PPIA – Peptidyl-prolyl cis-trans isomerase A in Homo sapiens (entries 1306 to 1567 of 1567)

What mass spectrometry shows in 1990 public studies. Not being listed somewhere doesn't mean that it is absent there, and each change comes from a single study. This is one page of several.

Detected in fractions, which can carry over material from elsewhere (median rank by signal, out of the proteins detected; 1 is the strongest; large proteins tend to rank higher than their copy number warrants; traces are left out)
engineered vascular tissue, ECM-enriched extract (guanidine): #420 of 7800 (1 study)
RPMI 8226 cells, cell surface: #260 of 2900 (2 studies, 250 to 260)
trophectoderm stem cells, cell surface: #150 of 1000 (1 study)
prefrontal cortex, large extracellular vesicles: #160 of 1100 (1 study)
adipocytes, culture medium: #200 of 1600 (1 study)
Ewing sarcoma xenograft tumors, plasma membrane (Homo sapiens with Mus musculus): #210 of 1800 (1 study)
placenta, culture medium: #94 of 360 (1 study)
frontal cortex, extracellular matrix: #150 of 900 (1 study)
aorta, anion exchange early peak: #170 of 1200 (1 study)
ARPE-19 cells, early endosomes: #250 of 2600 (1 study)
metastatic melanoma tissue, extracellular vesicles: #390 of 6000 (1 study)
CD14+ monocytes, cell surface: #110 of 500 (1 study)
786-O cells, extracellular vesicles: #130 of 690 (1 study)
RPE1 cells, DNA-protein cross-links: #240 of 2200 (1 study)
HEK293 cells, Sarkosyl-soluble fraction: #300 of 3300 (1 study)
PNT2 cells, membranes: #290 of 3000 (1 study)
NCI-H358 cells in decellularized lung scaffold, extracellular matrix extract (Homo sapiens with Rattus norvegicus): #290 of 3000 (1 study)
breast fibroblasts, extracellular vesicles: #230 of 1900 (1 study)
BV-173 cells, cell surface: #270 of 2500 (1 study)
SK-BR-3 cells, membranes: #270 of 2500 (1 study)
plasma cells, cell surface: #320 of 3500 (1 study)
leukocyte- and platelet-rich fibrin, culture medium: #160 of 900 (1 study)
N/TERT keratinocytes, cell surface: #290 of 2800 (1 study)
K562 cells, mitochondria: #310 of 3100 (1 study)
PC-3 cells, membranes: #380 of 4600 (1 study)
HEK293 cells, polysome fractions 11-20: #270 of 2300 (1 study)
ascites, extracellular vesicles: #230 of 1600 (2 studies, 100 to 360)
cerebral cortex, sarkosyl-insoluble fraction: #250 of 1800 (1 study)
liver, low-speed pellet: #340 of 3600 (1 study)
kidney tubulointerstitium, cellular fraction: #260 of 2000 (1 study)
A549 cells, early endosomes (Homo sapiens with Influenza A virus): #500 of 7400 (1 study)
RS4;11 cells, cell surface: #300 of 2600 (1 study)
blood, depleted of abundant proteins: #160 of 710 (1 study)
bronchial epithelial cells, apical secretome: #130 of 500 (1 study)
TOM-1 cells, cell surface: #290 of 2300 (1 study)
adipose-derived stem cells, culture medium: #160 of 700 (1 study)
Huh7 cells, polysomes: #200 of 1100 (1 study)
cerebral cortex, microvessels: #480 of 6100 (1 study)
parietal cortex, extracellular matrix: #150 of 590 (1 study)
HEK293T cells, lysosomes: #320 of 2700 (1 study)
atherosclerotic plaque, culture medium: #130 of 470 (1 study)
wound fluid, peptide fraction (<30 kDa filtrate): #180 of 840 (1 study)
retinal pigment epithelium, mitochondria-enriched fraction: #400 of 4100 (1 study)
HCT116 cells, nucleus: #350 of 3100 (4 studies, 36 to 480)
HEK293T cells, polyG inclusions: #140 of 520 (1 study)
UM-UC-3 cells, extracellular matrix: #160 of 650 (1 study)
blood serum, depleted of abundant proteins: #170 of 740 (4 studies, 70 to 250)
KBM-7 cells, chromatin: #360 of 3200 (1 study)
HaCaT cells, cell surface: #210 of 1100 (1 study)
DiFi cells, extracellular nanoparticles: #230 of 1300 (1 study)
aortic valve, core matrisome extract: #180 of 740 (1 study)
monocytes, cell surface: #150 of 500 (1 study)
Caco-2 cells, membranes: #340 of 2600 (1 study)
fibroblasts, mitochondria: #320 of 2300 (1 study)
SH-SY5Y cells, cell surface: #330 of 2300 (1 study)
blood plasma, depleted of abundant proteins: #250 of 1300 (10 studies, middle half 190 to 290)
HEK293 cells, exported nanoparticle-condensate complexes: #340 of 2500 (1 study)
HepG2 cells, mitochondria: #280 of 1700 (1 study)
iPSC-derived cortical neurons, insoluble fraction: #390 of 3200 (1 study)
pancreatic stellate cells, cell surface: #290 of 1800 (1 study)
IMR-90 cells, lysosomes: #260 of 1300 (1 study)
lung fibroblasts, extracellular matrix: #210 of 850 (1 study)
skin, soluble ECM extract: #190 of 700 (1 study)
lung, extracellular vesicles: #320 of 1800 (1 study)
substantia nigra, synaptosomes: #260 of 1100 (1 study)
carotid atherosclerotic plaque, extracellular vesicles: #260 of 980 (2 studies, 250 to 270)
U2OS cells, mitochondria: #380 of 2100 (1 study)
BEL-1 cells, cell surface: #410 of 2300 (1 study)
EBV B lymphoblastoid cells, cell surface: #450 of 2700 (1 study)
endometrial tumor, extracellular vesicles: #260 of 900 (1 study)
SUP-B15 cells, cell surface: #430 of 2300 (1 study)
KOPN-8 cells, cell surface: #430 of 2100 (1 study)
ARH-77 cells, cell surface: #480 of 2500 (1 study)
ARPE-19 cells, late endosomes: #490 of 2400 (1 study)
HAP1 cells, nucleus: #570 of 2400 (1 study)
HF-TERT fibroblasts, cell surface (Homo sapiens with human cytomegalovirus): #480 of 1700 (1 study)
brain microvessels, microvessels: #470 of 1600 (1 study)
P493-6 cells, membranes: #620 of 2700 (1 study)
HEK293 cells, chromatin: #790 of 4500 (1 study)
foreskin fibroblasts, nucleus: #790 of 4500 (1 study)
angular gyrus, sarkosyl-insoluble fraction: #1100 of 7500 (1 study)
SEM cells, cell surface: #640 of 2400 (1 study)
SHEP21N cells, membranes: #840 of 3200 (1 study)

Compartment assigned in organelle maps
cytosol: U2OS cells, HFFF2 cells, HEK293 cells, SGBS adipocytes, SGBS preadipocytes, THP-1 cells, iNeurons, HaCaT cells
cytoplasm: MRC-5 cells, fibroblasts

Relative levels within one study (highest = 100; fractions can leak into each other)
haematopoietic and lymphoid cancer cell lines 100, stomach cancer cell lines 66, autonomic ganglia cancer cell lines 57, skin cancer cell lines 55, down to thyroid cancer cells 28
SK-BR-3 cells 100, HCC70 cells 86, HCC1187 cells 71, MCF7 cells 65, down to LCC2 cells 50
T47D cells 100, MDA-MB-157 cells 89, HCC1143 cells 78, BT-20 cells 74, down to CAL-51 cells 48
HT-29 cells 100, induced pluripotent stem cells 48, RKO cells 28
REH cells cell surface 100, BV-173 cells cell surface 66, RS4;11 cells cell surface 58, TOM-1 cells cell surface 47, down to SEM cells cell surface 16
NB4 cells 100, Mono-Mac-6 cells 81, THP-1 cells 80, U-937 cells 79, down to RS4;11 cells 36
COR-L24 cells 100, TT cells 84, KYSE-270 cells 54, SU.86.86 cells 32
MKN cells 100, NUGC cells 75, HFE cells 27
fractions of trophectoderm stem cells: extracellular vesicles 100, whole 63, nanovesicles 9
CAL-33 cells 100, Jurkat cells 74, SK-N-AS cells 73, HEK293T cells 36
U2OS cells 100, HCT116 cells 65, RPE1 cells 62, HEK293T cells 56
Hep3B cells 100, HuH-1 cells 79, PLC/PRF/5 cells 75, SNU-387 cells 63, down to HepG2 cells 40
AsPC-1 cells 100, HPAC cells 100, Panc 10.05 cells 87, SW1990 cells 75, down to MIA PaCa-2 cells 39
Hep3B cells 100, HuH-1 cells 79, PLC/PRF/5 cells 75, SNU-387 cells 62, down to HepG2 cells 40
NLF cells 100, SH-SY5Y cells 71, NBL-S cells 48
GIN31 cells 100, GIN28 cells 98, GIN8 cells 66, astrocytes 29
CaOV3 cells 100, ES-2 cells 75, IGROV1 cells 70, JHOC-5 cells 69, down to NIH:OVCAR-3 cells 45
reticulocytes 100, red blood cells 70, bone marrow reticulocytes 46
fractions of HEK293T cells: whole 100, microsomes 73, REEP5-positive ER membrane vesicles 22
fractions of HEK293T cells: whole 100, microsomes 60, SEC61b-positive ER membrane vesicles 22
fractions of aorta: whole extract 100, anion exchange early peak 35, anion exchange late peak 32
fractions of aorta: whole extract 100, heparin cation exchange peak 24, anion exchange late peak 13

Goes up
vemurafenib (24 h) vs untreated [human A375 melanoma cells]: 1.6× (n=3)
about 31-33 weeks vs about 20 weeks of gestation [albumin-depleted amniotic fluid from pregnant women]: 1.5× (n=7)
SARS-CoV-2 infection vs mock [primary human brain astrocytes cultured from healthy cortical tissue]: 1.4× (n=3)
24 h after induction vs uninduced, both DMSO vehicle [chromatin fraction of human BLaER1 cells]: 1.6× (n=3)
activated platelet-rich plasma vs platelet-poor plasma [blood plasma fractions of elderly patients after depletion of abundant proteins]: 42× (n=32)
COVID-19 patients vs healthy controls [high-abundance-protein-depleted serum from adult humans]: 1.3× (n=7)
ARDS vs healthy controls [serum from human adults]: 3.1× (n=5)
SARS-CoV-2 infection (24 h) vs mock [human Calu-3 cells]: 2.6× (n=3)
hESC-macrophage engraftment vs no macrophages, day 3 [engineered cardiac microtissues from human embryonic stem cell-derived cardiomyocytes and fibroblasts]: 1.5× (n=7)
TWS119 (7 µmol/L) vs DMSO [chronically stimulated human primary CD8+ T cells expanded in culture]: 1.5× (n=3)
day 70 vs day 0 of differentiation [human cerebral organoids derived from stem cells]: 1.5× (n=4)
day 120 vs day 0 of differentiation [human cerebral organoids derived from stem cells]: 1.4× (n=4)
0.1% blood spike-in vs no blood [cerebrospinal fluid from human donors]: 3.6× (n=4)
1% blood spike-in vs no blood [cerebrospinal fluid from human donors]: 7.3× (n=4)
subarachnoid hemorrhage vs control [cerebrospinal fluid from human patients]: 2.1× (n=4)
cortical organoids (IDMA medium) vs undifferentiated iPSCs [10-week cortical organoids differentiated from human induced pluripotent stem cells vs human induced pluripotent stem cells (UCLiOO017-A-1 line)]: 1.6× (n=3)
5 µM FRB44 vs untreated [patient-derived GNS166 glioma stem cells cultured as adherent neural stem cell cultures]: 1.7× (n=4)
gefitinib-resistant HCC827/GR vs parental HCC827 [human HCC827 lung adenocarcinoma cells]: 1.5× (n=3)
heat shock vs control [crude chromatin fraction of human HEK293 cells]: 3.9× (n=3)
heat shock followed by recovery vs control [crude chromatin fraction of human HEK293 cells]: 2.6× (n=3)
formalin fixation vs fresh-frozen, 120 min heat incubation [human HEK293 cells]: 1.6× (n=4)
POMGNT1 knockout vs wild type [human HEK293T cells]: 1.7× (n=5)
5 µM tebufenpyrad (24 h) vs DMSO solvent control [culture medium of differentiated human HepaRG cells]: 1.6× (n=3)
10 µM tebufenpyrad (24 h) vs DMSO solvent control [culture medium of differentiated human HepaRG cells]: 2× (n=3)
HNF4A DNA-binding domain deletion vs wild type, at day 16 [immature hepatocytes (day 16 of differentiation) derived from human embryonic stem cells]: 1.6× (n=4)
tangle-bearing neurons from Alzheimer's disease vs control neurons [laser-microdissected hippocampal neurons (CA1 and subiculum) from post-mortem human brain]: 3.3× (n=11)
5 uM alpha-amanitin (24 h) vs DMSO control [secretome (conditioned medium) of human Huh-7 cells]: 1.3× (n=2)
day 4 vs day 0 of neuronal differentiation [H9 human embryonic stem cells differentiating into induced neurons by NGN2 induction]: 1.3× (n=2)
day 6 vs day 0 of neuronal differentiation [H9 human embryonic stem cells differentiating into induced neurons by NGN2 induction]: 1.4× (n=2)
day 10 vs day 0 of neuronal differentiation [H9 human embryonic stem cells differentiating into induced neurons by NGN2 induction]: 1.5× (n=2)
day 12 vs day 0 of neuronal differentiation [H9 human embryonic stem cells differentiating into induced neurons by NGN2 induction]: 1.6× (n=2)
ATP6V1E1 knockdown vs non-targeting control [lysosomes isolated by Lyso-IP from human K562 CRISPRi cells (total lysosomal extract)]: 1.6× (n=3)
chromophobe renal cell carcinoma tumour vs adjacent healthy kidney tissue [adjacent non-tumour kidney tissue from patients with chromophobe renal cell carcinoma]: 1.7× (n=10)
CL1-5 cell line vs CL1-0 cell line [membrane proteins from human lung adenocarcinoma cell lines]: 2.2× (n=3)
radioresistant vs parental (radiosensitive) [human MDA-MB-231 triple-negative breast cancer cells]: 1.7× (n=3)
formalin-fixed paraffin-embedded vs fresh frozen preservation [WHO grade I meningioma tumour tissue from patients]: 2.5× (n=8)
formic acid vs water resuspension of the pellet [proteinase K-resistant amyloid-enriched pellet from human RT4 bladder cancer cells]: 26× (n=3)
10 µM TBBPS vs DMSO (4 days) [in vitro differentiated human SGBS adipocytes]: 1.7× (n=4)
10 µM TCBPS vs DMSO (4 days) [in vitro differentiated human SGBS adipocytes]: 1.7× (n=4)
10 µM TBBPS vs DMSO (8 days) [in vitro differentiated human SGBS adipocytes]: 1.8× (n=4)
Sjögren's syndrome dry eye vs healthy subjects [tear fluid collected on Schirmer strips from human adults]: 1.7× (n=6)
semantic dementia vs non-demented controls [laser-microdissected grey matter of temporal cortex from human post-mortem brain]: 2.2× (n=22)
early-onset Alzheimer's disease vs age-matched cognitively unimpaired younger controls [post-mortem middle temporal lobe grey matter from human donors]: 3× (n=11)
late-onset Alzheimer's disease vs age-matched cognitively unimpaired older controls [post-mortem middle temporal lobe grey matter from human donors]: 2.1× (n=31)
reconditioning with whole blood vs decellularized [tissue-engineered human veins]: 7.5× (n=15)

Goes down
dBET6-resistant vs parental [human A1847 ovarian cancer cells]: 1.6× (n=4)
EBV infection (7 days) vs uninfected [primary B cells isolated from human peripheral blood and cultured]: 1.4× (n=3)
EBV infection (14 days) vs uninfected [primary B cells isolated from human peripheral blood and cultured]: 1.4× (n=3)
EBV infection (28 days) vs uninfected [primary B cells isolated from human peripheral blood and cultured]: 1.4× (n=3)
bone marrow (immature) reticulocytes vs circulating reticulocytes [human bone marrow reticulocytes vs human circulating reticulocytes isolated from peripheral blood]: 2.2× (n=4)
PCM554 vs control [human colon cancer epithelial cells in culture]: 1.6× (n=3)
STM METTL3 inhibitor vs DMSO [cultured human cells]: 1.4× (n=4)
conversion into adipocyte-like cells vs non-converted fibroblasts [normal human dermal fibroblasts cultured in vitro]: 3.5× (n=6)
30 days of differentiation vs undifferentiated stem cells [human neocortex-derived neuroepithelial stem cell cultures]: 1.7× (n=3)
60 days of differentiation vs undifferentiated stem cells [human neocortex-derived neuroepithelial stem cell cultures]: 1.8× (n=3)
120 days of differentiation vs undifferentiated stem cells [human neocortex-derived neuroepithelial stem cell cultures]: 1.7× (n=2)
HSV-1 infection 36 h vs 0 h [human gingival fibroblasts cultured in vitro]: 1.9× (n=3)
HSV-1 infection 48 h vs 0 h [human gingival fibroblasts cultured in vitro]: 2.1× (n=3)
HSV-1 infection 72 h vs 0 h [human gingival fibroblasts cultured in vitro]: 1.8× (n=3)
MG132 vs DMSO in cysteine-free medium [human HEK293T cells]: 1.9× (n=4)
HCMV infection (72 h) vs mock, in ZAP knockout cells [human HFF-1 foreskin fibroblasts]: 1.5× (n=4)
vaccinia virus infection (18 h) vs mock [human HFFF-TERT fibroblasts, cell-surface glycoprotein enrichment]: 2.1× (n=2)
Torin2 (24 h) vs DMSO [human HMC3 microglial cells]: 1.6× (n=3)
50 µM mitragynine (24 h) vs DMSO vehicle [human HT-29 colorectal adenocarcinoma cells]: 1.7× (n=5)
hydrogen peroxide (2 h, lysed 24 h later) vs untreated [proliferative early-passage human IMR90 lung fibroblasts]: 3.2× (n=3)
induced hepatocytes vs iPSCs, both control [induced hepatocytes differentiated from human iPSCs in culture vs human induced pluripotent stem cells]: 2.2× (n=5)
day 60 vs day 5 of maturation, cTnC D65A mutant [human iPSC-derived cardiomyocytes]: 4.4× (n=3)
day 7 of neuronal differentiation vs undifferentiated iPSCs [human KOLF2.1J iPSCs differentiated into neurons in culture]: 1.9× (n=5)
day 5 vs day 3 of doxycycline-induced NGN3 differentiation [human NGN3-inducible iPSC-derived neurons (NGN3m line) differentiated in culture]: 1.7× (n=3)
day 7 of differentiation vs day 0 iPSCs [human Ff-I01 iPSCs differentiated into hepatocyte-like cells in 2D culture]: 2.3× (n=3)
day 9 of differentiation vs day 0 iPSCs [human Ff-I01 iPSCs differentiated into hepatocyte-like cells in 2D culture]: 2.3× (n=3)
day 11 of differentiation vs day 0 iPSCs [human Ff-I01 iPSCs differentiated into hepatocyte-like cells in 2D culture]: 2.7× (n=3)
day 13 of differentiation vs day 0 iPSCs [human Ff-I01 iPSCs differentiated into hepatocyte-like cells in 2D culture]: 2.9× (n=3); this study has 2 more such comparisons
imatinib-resistant ImR vs parental K562, both drug-free [human K562 chronic myeloid leukemia cells and their imatinib-resistant derivative ImR]: 1.4× (n=4)
differentiation day 3 (72 h) vs proliferating myoblasts (day -1) [immortalized human KM155C25 skeletal muscle satellite cells]: 2× (n=3)
differentiation day 4 (96 h) vs proliferating myoblasts (day -1) [immortalized human KM155C25 skeletal muscle satellite cells]: 2.4× (n=3)
fibrotic uninvolved airways vs non-fibrotic control airways [airway cells laser-microdissected from human lung tissue sections]: 1.5× (n=6)
fibrotic honeycomb airways vs non-fibrotic control airways [airway cells laser-microdissected from human lung tissue sections]: 1.6× (n=6)
co-culture with neural progenitor cells vs spheroids alone [human MCF-7 breast cancer cells FACS-sorted from 3D spheroids]: 1.5× (n=4)
JPH203 vs untreated [human MIA PaCa-2 pancreatic cancer cells]: 1.5× (n=3)
PRLX-93936 (500 nM, 10 h) vs DMSO [human PANC-1 pancreatic cancer cells]: 1.5× (n=3)
500 nM brequinar (7 days) vs DMSO [human PaTu-8902 pancreatic cancer cells]: 1.7× (n=3)
5 uM brequinar (7 days) vs DMSO [human PaTu-8902 pancreatic cancer cells]: 1.5× (n=3)
day 8 vs day 0 of neuronal induction, 3D culture [human ReNcell neural stem cells differentiated into neurons]: 1.4× (n=2)
day 18 vs day 0 of neuronal induction, 3D culture [human ReNcell neural stem cells differentiated into neurons]: 1.6× (n=2)
retinoic acid in 10% FBS for 6 days vs undifferentiated [human SH-SY5Y neuroblastoma cells]: 1.8× (n=3)
abrocitinib 4 weeks vs before treatment, lesional skin [skin tape strips from adults with moderate-to-severe atopic dermatitis, abrocitinib arm]: 2× (n=11)
DON plus prostratin vs untreated [human U1 promonocytic cells latently infected with HIV-1]: 1.3× (n=3)

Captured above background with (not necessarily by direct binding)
FLAG-AK2 pull-down vs empty vector pull-down, both SDA crosslinked in cells [anti-FLAG pull-downs from human 293 cells transfected with FLAG-AK2 vs anti-FLAG pull-downs from human 293 cells transfected with empty vector]: 3× (n=3)
HA-SARS-CoV-2 ORF3 pull-down vs control pull-down [anti-HA pull-downs from human A549 cells expressing HA-tagged viral proteins]: 5.5× (n=4)
NCAP-GFP-His pull-down vs GFP-His alone, both untreated [anti-His pull-downs from human A549 lung carcinoma cells transfected with GFP-His-tagged constructs]: 2.5× (n=3)
CD9-TurboID vs cytosolic TurboID, 30 min biotin [streptavidin pull-downs of biotinylated proteins from CD9-knockout human A549 lung epithelial cells]: 2.8× (n=3)
CD9-TurboID vs cytosolic TurboID, 60 min biotin [streptavidin pull-downs of biotinylated proteins from CD9-knockout human A549 lung epithelial cells]: 2.6× (n=3)
PLIN1-APEX2 labeling vs negative control without H2O2, both with forskolin [neutravidin pull-downs of biotinylated proteins from human adipocytes differentiated in culture from adipose-derived progenitor cells]: 2.9× (n=3)
extracellular vesicles vs conditioned medium [extracellular vesicles from primary human adipose-derived stem/stromal cells cultured in serum-free medium vs conditioned medium of primary human adipose-derived stem/stromal cells cultured in serum-free medium]: 2.5× (n=3)
IL-12alpha co-IP vs empty vector, both UV-irradiated [co-immunoprecipitates from transfected human cells]: 3.2× (n=3)
IL-23alpha co-IP vs empty vector, both UV-irradiated [co-immunoprecipitates from transfected human cells]: 2.6× (n=3)
APEX-KCNK3 pull-down vs YFP or empty-vector control [streptavidin pull-downs of biotinylated proteins from human cells expressing APEX constructs]: 2.9× (n=3)
1 µM EdU vs no EdU [EdU-labelled chromatin pull-downs from human cultured cells]: quantified only in 1 µM EdU (n=3)
50 µM EdU vs no EdU [EdU-labelled chromatin pull-downs from human cultured cells]: quantified only in 50 µM EdU (n=3)
RPAP3 BioID vs EGFP BioID, starvation [streptavidin pull-downs of BioID-labelled proteins from human Flp-In T-REx 293 cells]: 2.1× (n=3)
UXT BioID vs EGFP BioID, with FBS [streptavidin pull-downs of BioID-labelled proteins from human Flp-In T-REx 293 cells]: 2.6× (n=3)
UXT BioID vs EGFP BioID, starvation [streptavidin pull-downs of BioID-labelled proteins from human Flp-In T-REx 293 cells]: 3.3× (n=3)
HA-FBXO31(ΔF-box) pull-down vs no-bait control, untreated cells [anti-HA pull-downs from FBXO31-knockout human HEK293T cells expressing HA-FBXO31(ΔF-box) vs FBXO31-knockout human HEK293T cells without HA-tagged bait, anti-HA pull-downs]: 2.7× (n=3)
MCP-HSF1-BEL1 pull-down vs unfused MCP pull-down [anti-FLAG pull-downs from human HEK293T cells expressing dCas9 and a CXCR4-targeting gRNA]: 2.3× (n=4)
PRICKLE2 miniTurboID vs miniTurboID alone [streptavidin pull-downs of biotinylated proteins from human HEK293 T-REx cells expressing miniTurboID-V5]: 3.6× (n=5)
PRICKLE3 miniTurboID vs miniTurboID alone [streptavidin pull-downs of biotinylated proteins from human HEK293 T-REx cells expressing miniTurboID-V5]: 3.8× (n=5)
HBc-HA pull-down vs empty vector control pull-down [anti-HA pull-downs from human HepG2-NTCP cells transfected with empty vector or HA-tagged hepatitis B virus core protein]: 7× (n=3)
OPTN E50K-BirA* pull-down vs BirA* alone [streptavidin pull-downs from human hTERT RPE-1 cells after biotin labelling]: 3× (n=2)
anti-FUS IP vs anti-Flag control IP, wild-type, RNase-treated lysate [immunoprecipitates from human induced pluripotent stem cells]: quantified only in WT RNase FUS IP (n=3)
anti-DCAF1 pull-down vs IgG pull-down, VPR08 (300)-treated cells [immunoprecipitates from human JJN3 myeloma cells]: 3.6× (n=3)
His6-Max pull-down vs His6-GFP control pull-down [His6-tagged bait pull-downs on m-IMAC columns from human MCF-7 cell lysate]: 3.1× (n=3, technical repeats)
BioID2-NRBP1 pull-down vs BioID2 alone [streptavidin pull-downs of biotinylated proteins from human MDA-MB-231 cells expressing myc-BioID2, grown with biotin]: 5.1× (n=3)
APEX2-FLAG-cortactin vs APEX2-FLAG alone [streptavidin pull-downs of biotin-phenol labelled proteins from human MDA-MB-231 SRC Y530F cells expressing doxycycline-induced APEX2 fusions]: 3.6× (n=3)
IFNAR1-TurboID vs Lyn11-GFP-TurboID, no IFN-α2 [streptavidin pull-downs of biotinylated proteins from human MRC-5/hTERT lung fibroblasts expressing TurboID fusions]: 22× (n=2)
IFNAR1-TurboID vs Lyn11-GFP-TurboID, both with IFN-α2 for 20 min [streptavidin pull-downs of biotinylated proteins from human MRC-5/hTERT lung fibroblasts expressing TurboID fusions]: 6.4× (n=3)
IFNAR1-TurboID vs Lyn11-GFP-TurboID, both with IFN-α2 for 60 min [streptavidin pull-downs of biotinylated proteins from human MRC-5/hTERT lung fibroblasts expressing TurboID fusions]: 13× (n=3)
TYK2-TurboID vs TurboID-GFP-NES, no IFN-α2 [streptavidin pull-downs of biotinylated proteins from human MRC-5/hTERT lung fibroblasts expressing TurboID fusions]: 3.1× (n=3)
Env BioID vs negative control [BioID proximity-labelled proteins from human T-REx HEK293 cells]: 3.5× (n=4)
RNF4-TULIP2 pull-down vs RNF4-TULIP2-ΔGG pull-down [Ni-NTA pull-downs of RNF4-TULIP2 constructs from human U2OS cells]: quantified only in RNF4-TULIP2 (n=2)
GFP-VPS4a pull-down vs GFP control pull-down [anti-GFP pull-downs from human U2OS cells]: 13× (n=3)

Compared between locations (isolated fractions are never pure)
adipocyte-fraction EVs vs stromal vascular fraction EVs [Homo sapiens extracellular vesicles]: 2.3× lower (n=11)
anion exchange late peak vs protein extract [guanidine-HCl extracts of thoracic aortic aneurysm tissue from patients]: 3.1× lower (n=3)
anion exchange early peak vs protein extract [guanidine-HCl extracts of thoracic aortic aneurysm tissue from patients]: 2.9× lower (n=3)
heparin cation exchange peak vs protein extract [guanidine-HCl extracts of thoracic aortic aneurysm tissue from patients]: 3.9× lower (n=4)
EV-rich SEC fraction vs bulk protein SEC fraction [Homo sapiens ascites]: 9.3× higher (n=12)
extracellular vesicles vs neat plasma [Homo sapiens blood plasma]: 4.6× higher (n=2, technical repeats)
CAF secretome vs colorectal cancer cell secretome [Homo sapiens culture medium]: 1.3× lower (n=9)
P1 subpopulation vs unfractionated bulk sEVs [Homo sapiens cardiac progenitor cells extracellular vesicles]: 2.3× higher (n=4)
P1 vs P2 subpopulation [small extracellular vesicles from human cardiac progenitor cell cultures, SEC-separated]: 2.8× higher (n=4)
membrane/organelle fraction vs cytosol, resting cells [Homo sapiens CD4+ T cells]: 2.9× lower (n=3)
isolated cerebral vessels vs bulk cortical tissue [cortical brain tissue of healthy adult humans]: 20× lower (n=4)
dermal interstitial fluid vs blood plasma [Homo sapiens]: 4.7× higher (n=5)
non-vesicular fraction vs small EVs [conditioned medium of human DiFi colorectal cancer cells grown in a 3D hollow-fiber bioreactor]: 3.1× lower (n=4)
fibroblasts vs embryonic stem cells [Homo sapiens]: 2.4× lower (n=3)
nuclear vs cytoplasmic fraction, mock-infected [Homo sapiens foreskin fibroblasts]: 14× lower (n=3)
nuclear fraction vs cytoplasmic fraction [Homo sapiens HEK293F cells]: 2.4× lower (n=4)
microsomes vs cell lysate [human HEK293T cells expressing cleavable epitope-tagged REEP5]: 1.4× lower (n=3)
microsomes vs cell lysate [human HEK293T cells expressing cleavable epitope-tagged SEC61b]: 1.6× lower (n=3)
HepG2 cells vs PH5CH hepatocytes [Homo sapiens]: 1.5× lower (n=3)
HT-29 cells vs iPSCs [Homo sapiens]: 2× higher (n=3)
Huh-7 Lunet hepatoma cells vs HEK293 cells [Homo sapiens]: 1.5× higher (n=4)
neurites vs somata, wild-type ZNF804A [Homo sapiens iPSC-derived cortical neurons]: 1.9× higher (n=5)
KURAMOCHI vs CAOV3 cells [Homo sapiens]: 1.6× lower (n=6)
PC3 vs 22RV1 cells, both vehicle controls in full medium [Homo sapiens]: 2.9× lower (n=2)
large EVs vs small EVs, both from non-demented controls [Homo sapiens prefrontal cortex]: 3× higher (n=3, technical repeats)
RKO cells vs iPSCs [Homo sapiens]: 1.6× lower (n=3)
large extracellular vesicles vs cell lysate [human SW620 colorectal cancer cells]: 1.6× higher (n=3)
synovial fluid vs blood plasma [Homo sapiens]: 2.9× higher (n=9)
extracellular vesicles vs whole cell lysate [Homo sapiens trophectoderm stem cells]: 1.6× higher (n=6)

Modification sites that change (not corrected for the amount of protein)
K118 acetylation (P62937): HDAC3 knockout with catalytically inactive HDAC3 vs wild type [human HAP1 cells]: 1.6× lower (n=3)
K125 acetylation (P62937): HDAC3 knockout with catalytically inactive HDAC3 vs wild type [human HAP1 cells]: 1.5× lower (n=3)
K131 acetylation (P62937): HDAC3 knockout with catalytically inactive HDAC3 vs wild type [human HAP1 cells]: 1.5× lower (n=3)
K28 acetylation (P62937): HDAC3 knockout with catalytically inactive HDAC3 vs wild type [human HAP1 cells]: 1.4× lower (n=3)
T73 phosphorylation (P62937): vvDD-IL2 vaccinia virus infection vs mock [human PANC-1 pancreatic carcinoma cells]: 2.1× lower (n=4)